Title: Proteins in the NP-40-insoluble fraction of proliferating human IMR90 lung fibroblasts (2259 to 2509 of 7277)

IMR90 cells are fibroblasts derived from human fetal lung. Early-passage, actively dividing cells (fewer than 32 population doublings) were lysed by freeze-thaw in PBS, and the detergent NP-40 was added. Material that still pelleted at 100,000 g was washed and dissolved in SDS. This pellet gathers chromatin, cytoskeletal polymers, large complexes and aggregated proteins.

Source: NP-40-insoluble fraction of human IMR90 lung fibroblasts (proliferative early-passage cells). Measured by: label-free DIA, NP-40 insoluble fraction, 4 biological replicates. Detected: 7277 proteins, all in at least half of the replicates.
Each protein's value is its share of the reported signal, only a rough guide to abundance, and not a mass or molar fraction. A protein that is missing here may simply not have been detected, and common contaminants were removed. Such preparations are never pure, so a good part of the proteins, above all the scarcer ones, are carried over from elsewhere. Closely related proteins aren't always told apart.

Clustered mitochondria protein homolog (CLUH): 93 ppm; Polymerase delta-interacting protein 2 (POLDIP2): 93 ppm; GRB10-interacting GYF protein 2 (GIGYF2): 93 ppm; Transcriptional enhancer factor TEF-1 (TEAD1): 93 ppm; Tight junction protein 2 (TJP2): 93 ppm; DDB1- and CUL4-associated factor 7 (DCAF7): 93 ppm; Vitamin K-dependent gamma-carboxylase (GGCX): 92 ppm; Dual specificity protein phosphatase 23 (DUSP23): 92 ppm; Required for meiotic nuclear division protein 1 homolog (RMND1): 92 ppm; U3 small nucleolar RNA-associated protein 18 homolog (UTP18): 92 ppm; Nuclear pore complex protein Nup214 (NUP214): 92 ppm; Translation machinery-associated protein 16 (TMA16): 92 ppm; Cysteine desulfurase (NFS1): 92 ppm; Large proline-rich protein BAG6 (BAG6): 92 ppm; Stearoyl-CoA desaturase (SCD): 92 ppm; Metastasis-associated protein MTA1 (MTA1): 92 ppm; Translation initiation factor eIF2B subunit gamma (EIF2B3): 92 ppm; Protein deacetylase HDAC6 (HDAC6): 92 ppm; Transcriptional repressor p66-alpha (GATAD2A): 92 ppm.
DNA-directed RNA polymerase I subunit RPA2 (POLR1B): 92 ppm; Dynamin-2 (DNM2): 92 ppm; tRNA methyltransferase 10 homolog C (TRMT10C): 92 ppm; Rab3 GTPase-activating protein catalytic subunit (RAB3GAP1): 92 ppm; Large ribosomal subunit protein mL54 (MRPL54): 92 ppm; Ribosomal RNA-processing protein 8 (RRP8): 92 ppm; BLOC-2 complex member HPS6 (HPS6): 92 ppm; Rho GTPase-activating protein SYDE1 (SYDE1): 92 ppm; Uridine phosphorylase 1 (UPP1): 91 ppm; Mitotic spindle assembly checkpoint protein MAD2A (MAD2L1): 91 ppm; Peroxisomal biogenesis factor 3 (PEX3): 91 ppm; F-box/WD repeat-containing protein 8 (FBXW8): 91 ppm; NADH dehydrogenase [ubiquinone] 1 alpha subcomplex subunit 12 (NDUFA12): 91 ppm; Intraflagellar transport protein 25 homolog (IFT25): 91 ppm; Pre-mRNA-splicing factor 38A (PRPF38A): 91 ppm; F-box only protein 22 (FBXO22): 91 ppm; Glycerol-3-phosphate dehydrogenase 1-like protein (GPD1L): 91 ppm; Zinc finger C3HC-type protein 1 (ZC3HC1): 91 ppm; Inositol 1,4,5-trisphosphate receptor-interacting protein (ITPRIP): 91 ppm.
Cysteine-rich hydrophobic domain-containing protein 2 (CHIC2): 91 ppm; Large ribosomal subunit protein uL14m (MRPL14): 91 ppm; Numb-like protein (NUMBL): 91 ppm; SLIT-ROBO Rho GTPase-activating protein 1 (SRGAP1): 91 ppm; Zinc finger CCCH domain-containing protein 7B (ZC3H7B): 91 ppm; RNA-binding protein 15 (RBM15): 91 ppm; Prostaglandin reductase 1 (PTGR1): 91 ppm; cGMP-specific 3',5'-cyclic phosphodiesterase (PDE5A): 91 ppm; Nucleolar pre-ribosomal-associated protein 1 (URB1): 91 ppm; ATP-dependent RNA helicase DDX51 (DDX51): 91 ppm; SURP and G-patch domain-containing protein 2 (SUGP2): 91 ppm; RAC-alpha serine/threonine-protein kinase (AKT1): 90 ppm; Probable E3 ubiquitin-protein ligase HERC4 (HERC4): 90 ppm; Adenylate kinase isoenzyme 6 (AK6): 90 ppm; Protein HGH1 homolog (HGH1): 90 ppm; Single-stranded DNA-binding protein, mitochondrial (SSBP1): 90 ppm; Regulator of microtubule dynamics protein 3 (RMDN3): 90 ppm; RING finger protein 214 (RNF214): 90 ppm; U4/U6 small nuclear ribonucleoprotein Prp3 (PRPF3): 90 ppm.
Small ribosomal subunit protein mS37 (CHCHD1): 90 ppm; DNA polymerase delta catalytic subunit (POLD1): 90 ppm; Nectin-2 (NECTIN2): 90 ppm; Condensin-2 complex subunit G2 (NCAPG2): 90 ppm; Tumor susceptibility gene 101 protein (TSG101): 90 ppm; Serine--tRNA ligase, cytoplasmic (SARS1): 89 ppm; Mitochondrial import inner membrane translocase subunit Tim21 (TIMM21): 89 ppm; Reversion-inducing cysteine-rich protein with Kazal motifs (RECK): 89 ppm; Conserved oligomeric Golgi complex subunit 7 (COG7): 89 ppm; Acyl-coenzyme A thioesterase 11 (ACOT11): 89 ppm; Actin-binding protein WASF2 (WASF2): 89 ppm; Biglycan (BGN): 89 ppm; TBC1 domain family member 10A (TBC1D10A): 89 ppm; Poly(U)-binding-splicing factor PUF60 (PUF60): 89 ppm; Cytochrome c oxidase subunit 7C, mitochondrial (COX7C): 89 ppm; Ras-related protein Rab-43 (RAB43): 89 ppm; Endoplasmic reticulum mannosyl-oligosaccharide 1,2-alpha-mannosidase (MAN1B1): 89 ppm; Thiopurine S-methyltransferase (TPMT): 89 ppm; TATA-box-binding protein (TBP): 89 ppm.
Peptidyl-prolyl cis-trans isomerase-like 4 (PPIL4): 89 ppm; Cytochrome c oxidase assembly protein COX20, mitochondrial (COX20): 89 ppm; Syntaxin-binding protein 6 (STXBP6): 89 ppm; Inner nuclear membrane protein Man1 (LEMD3): 89 ppm; Band 4.1-like protein 3 (EPB41L3): 89 ppm; Trafficking protein particle complex subunit 5 (TRAPPC5): 89 ppm; Copine-7 (CPNE7): 89 ppm; E3 ubiquitin-protein ligase listerin (LTN1): 88 ppm; Cadherin-13 (CDH13): 88 ppm; Structural maintenance of chromosomes protein 3 (SMC3): 88 ppm; Pre-mRNA-splicing factor SPF27 (BCAS2): 88 ppm; Reticulophagy regulator 3 (RETREG3): 88 ppm; Neuroplastin (NPTN): 88 ppm; SAFB-like transcription modulator (SLTM): 88 ppm; [F-actin]-monooxygenase MICAL2 (MICAL2): 88 ppm; Endosialin (CD248): 88 ppm; Proteasome subunit alpha type-2 (PSMA2): 88 ppm; WD repeat-containing protein 26 (WDR26): 88 ppm; WD repeat-containing protein 70 (WDR70): 88 ppm.
Nucleoporin NUP188 (NUP188): 88 ppm; Leucine-rich repeat protein SHOC-2 (SHOC2): 88 ppm; SHC-transforming protein 1 (SHC1): 88 ppm; Large ribosomal subunit protein bL17m (MRPL17): 88 ppm; Serine/threonine-protein phosphatase 6 regulatory subunit 3 (PPP6R3): 88 ppm; Cytochrome b (MT-CYB): 88 ppm; Ras-related protein R-Ras (RRAS): 87 ppm; 1,4-alpha-glucan-branching enzyme (GBE1): 87 ppm; Vam6/Vps39-like protein (VPS39): 87 ppm; Late secretory pathway protein AVL9 homolog (AVL9): 87 ppm; Lathosterol oxidase (SC5D): 87 ppm; U6 snRNA-associated Sm-like protein LSm3 (LSM3): 87 ppm; Mitochondrial fission factor (MFF): 87 ppm; Dynamin-1-like protein (DNM1L): 87 ppm; Unhealthy ribosome biogenesis protein 2 homolog (URB2): 87 ppm; Methyl-CpG-binding domain protein 3 (MBD3): 87 ppm; Choline/ethanolaminephosphotransferase 1 (CEPT1): 87 ppm; Microtubule-associated protein 1S (MAP1S): 87 ppm; Renin receptor (ATP6AP2): 87 ppm.
eEF1A lysine and N-terminal methyltransferase (METTL13): 87 ppm; Antigen peptide transporter 2 (TAP2): 87 ppm; Protocadherin gamma-C3 (PCDHGC3): 87 ppm; Guanine nucleotide-binding protein-like 3-like protein (GNL3L): 87 ppm; Serine/threonine-protein kinase 4 (STK4): 87 ppm; Protein phosphatase methylesterase 1 (PPME1): 87 ppm; Butyrophilin subfamily 2 member A1 (BTN2A1): 87 ppm; Eukaryotic translation initiation factor 3 subunit J (EIF3J): 87 ppm; E3 ubiquitin-protein ligase Itchy homolog (ITCH): 86 ppm; GPI-anchor transamidase component PIGU (PIGU): 86 ppm; Liprin-beta-1 (PPFIBP1): 86 ppm; Oxysterol-binding protein-related protein 8 (OSBPL8): 86 ppm; Ceroid-lipofuscinosis neuronal protein 6 (CLN6): 86 ppm; Anthrax toxin receptor 1 (ANTXR1): 86 ppm; Palmitoyltransferase ZDHHC17 (ZDHHC17): 86 ppm; Protein kinase C iota type (PRKCI): 86 ppm; Cyclin-dependent kinase 5 (CDK5): 86 ppm; Peptidyl-prolyl cis-trans isomerase H (PPIH): 86 ppm; BCL2/adenovirus E1B 19 kDa protein-interacting protein 3 (BNIP3): 86 ppm.
Asparaginyl-tRNA synthetase (NARS2): 86 ppm; Aurora kinase B (AURKB): 86 ppm; Aspartate--tRNA ligase, mitochondrial (DARS2): 86 ppm; Type-1 angiotensin II receptor-associated protein (AGTRAP): 86 ppm; Contactin-associated protein 1 (CNTNAP1): 86 ppm; Transcription elongation factor A protein 1 (TCEA1): 86 ppm; E3 ubiquitin-protein ligase RNF185 (RNF185): 86 ppm; Integral membrane protein 2B (ITM2B): 86 ppm; E3 ubiquitin-protein ligase TRIM22 (TRIM22): 86 ppm; BCL2/adenovirus E1B 19 kDa protein-interacting protein 2 (BNIP2): 86 ppm; Breast cancer metastasis-suppressor 1-like protein (BRMS1L): 86 ppm; PHD finger protein 23 (PHF23): 86 ppm; Arylamine N-acetyltransferase 1 (NAT1): 85 ppm; Leucine carboxyl methyltransferase 1 (LCMT1): 85 ppm; PDZ and LIM domain protein 2 (PDLIM2): 85 ppm; Pre-mRNA-splicing factor CWC22 homolog (CWC22): 85 ppm; Nucleosome assembly protein 1-like 4 (NAP1L4): 85 ppm; Glutamate dehydrogenase 1, mitochondrial (GLUD1): 85 ppm; Leukotriene A-4 hydrolase (LTA4H): 85 ppm.
RUS family member 1 (RUSF1): 85 ppm; tRNA-specific adenosine deaminase 1 (ADAT1): 85 ppm; E3 SUMO-protein ligase PIAS3 (PIAS3): 85 ppm; Small ribosomal subunit protein mS33 (MRPS33): 85 ppm; Methylosome protein WDR77 (WDR77): 85 ppm; Cell division cycle protein 23 homolog (CDC23): 85 ppm; Peptide deformylase, mitochondrial (PDF): 85 ppm; Vacuolar protein sorting-associated protein 26C (VPS26C): 85 ppm; Monoglyceride lipase (MGLL): 85 ppm; Acylamino-acid-releasing enzyme (APEH): 85 ppm; DnaJ homolog subfamily B member 4 (DNAJB4): 85 ppm; Vacuolar protein sorting-associated protein 11 homolog (VPS11): 85 ppm; Elongator complex protein 1 (ELP1): 85 ppm; DNA-directed RNA polymerase I subunit RPA43 (POLR1F): 84 ppm; Ubiquitin carboxyl-terminal hydrolase isozyme L3 (UCHL3): 84 ppm; Band 4.1-like protein 2 (EPB41L2): 84 ppm; Importin-8 (IPO8): 84 ppm; Peroxisomal 2,4-dienoyl-CoA reductase [(3E)-enoyl-CoA-producing] (DECR2): 84 ppm; Spermatogenesis-associated protein 2-like protein (SPATA2L): 84 ppm.
NADH-ubiquinone oxidoreductase chain 4 (MT-ND4): 84 ppm; Mitochondrial Rho GTPase 1 (RHOT1): 84 ppm; Beta-1,4-galactosyltransferase 7 (B4GALT7): 84 ppm; Glucosidase 2 subunit beta (PRKCSH): 84 ppm; Threonine--tRNA ligase, mitochondrial (TARS2): 84 ppm; Dymeclin (DYM): 84 ppm; 1-acyl-sn-glycerol-3-phosphate acyltransferase beta (AGPAT2): 84 ppm; Dolichol kinase (DOLK): 84 ppm; Glutaredoxin-related protein 5, mitochondrial (GLRX5): 84 ppm; Pyruvate dehydrogenase protein X component, mitochondrial (PDHX): 84 ppm; Anaphase-promoting complex subunit 7 (ANAPC7): 84 ppm; N-acetylglucosamine-6-sulfatase (GNS): 83 ppm; Protein sel-1 homolog 1 (SEL1L): 83 ppm; Trophoblast glycoprotein (TPBG): 83 ppm; Tripeptidyl-peptidase 1 (TPP1): 83 ppm; Coiled-coil domain-containing protein 22 (CCDC22): 83 ppm; Protocadherin Fat 1 (FAT1): 83 ppm; Alanine--tRNA ligase, cytoplasmic (AARS1): 83 ppm; Nuclear receptor-binding protein (NRBP1): 83 ppm.
Protein phosphatase 1 regulatory subunit 12C (PPP1R12C): 83 ppm; Neurogenic locus notch homolog protein 3 (NOTCH3): 83 ppm; Steroid receptor RNA activator 1 (SRA1): 83 ppm; DNA ligase 3 (LIG3): 83 ppm; Annexin A7 (ANXA7): 83 ppm; Protein Njmu-R1 (C17orf75): 83 ppm; Unconventional myosin-Va (MYO5A): 83 ppm; Retinol dehydrogenase 14 (RDH14): 83 ppm; Mitochondrial inner membrane m-AAA protease component AFG3L2 (AFG3L2): 83 ppm; ATP-dependent RNA helicase DHX33 (DHX33): 83 ppm; Guanine nucleotide-binding protein G(i) subunit alpha-1 (GNAI1): 83 ppm; Lipoma-preferred partner (LPP): 83 ppm; N-acetylgalactosamine kinase (GALK2): 82 ppm; Vacuolar ATPase assembly integral membrane protein VMA21 (VMA21): 82 ppm; Surfeit locus protein 2 (SURF2): 82 ppm; Methylmalonyl-CoA mutase, mitochondrial (MMUT): 82 ppm; Interleukin-6 receptor subunit beta (IL6ST): 82 ppm; Beta-1,4-galactosyltransferase 5 (B4GALT5): 82 ppm; Armadillo repeat-containing X-linked protein 2 (ARMCX2): 82 ppm.
Parkinson disease protein 7 (PARK7): 82 ppm; Protein odr-4 homolog (ODR4): 82 ppm; DNA-directed RNA polymerase II subunit RPB1 (POLR2A): 82 ppm; Thyroid hormone receptor-associated protein 3 (THRAP3): 82 ppm; ATP-binding cassette sub-family F member 1 (ABCF1): 82 ppm; DnaJ homolog subfamily C member 10 (DNAJC10): 82 ppm; Protein FRG1 (FRG1): 82 ppm; Translation initiation factor eIF2 assembly protein (CDC123): 82 ppm; Long-chain-fatty-acid--CoA ligase 1 (ACSL1): 82 ppm; SWI/SNF complex subunit SMARCC2 (SMARCC2): 82 ppm; Probable arginine--tRNA ligase, mitochondrial (RARS2): 82 ppm; CXXC motif containing zinc binding protein (CZIB): 82 ppm; Sister chromatid cohesion protein PDS5 homolog B (PDS5B): 82 ppm; COMM domain-containing protein 5 (COMMD5): 82 ppm; Protein BUD31 homolog (BUD31): 81 ppm; Immediate early response 3-interacting protein 1 (IER3IP1): 81 ppm; Transmembrane and ubiquitin-like domain-containing protein 2 (TMUB2): 81 ppm; Palmitoyltransferase ZDHHC9 (ZDHHC9): 81 ppm; Nucleolar MIF4G domain-containing protein 1 (NOM1): 81 ppm.
Alpha-mannosidase 2 (MAN2A1): 81 ppm; Polyadenylate-binding protein 4 (PABPC4): 81 ppm; Delta-sarcoglycan (SGCD): 81 ppm; Selenoprotein F (SELENOF): 81 ppm; Protein O-mannosyl-transferase 2 (POMT2): 81 ppm; HLA class I histocompatibility antigen, C alpha chain (HLA-C): 81 ppm; Zinc finger TRAF-type-containing protein 1 (ZFTRAF1): 81 ppm; General transcription factor 3C polypeptide 3 (GTF3C3): 81 ppm; Zinc finger protein basonuclin-2 (BNC2): 81 ppm; RAB6A-GEF complex partner protein 2 (RGP1): 81 ppm; Nuclear pore complex protein Nup50 (NUP50): 81 ppm; COMM domain-containing protein 9 (COMMD9): 81 ppm; NADH dehydrogenase [ubiquinone] 1 beta subcomplex subunit 8, mitochondrial (NDUFB8): 81 ppm; Protein misato homolog 1 (MSTO1): 81 ppm; Serine/threonine-protein kinase PRP4 homolog (PRP4K): 81 ppm; N(6)-adenosine-methyltransferase non-catalytic subunit METTL14 (METTL14): 81 ppm; H(+)/Cl(-) exchange transporter 3 (CLCN3): 81 ppm; ATP-dependent RNA helicase SUPV3L1, mitochondrial (SUPV3L1): 81 ppm; Tubulin alpha-1C chain (TUBA1C): 80 ppm.
Copine-2 (CPNE2): 80 ppm; Integrin alpha-V (ITGAV): 80 ppm; Pre-mRNA-splicing regulator WTAP (WTAP): 80 ppm; NEDD4 family-interacting protein 1 (NDFIP1): 80 ppm.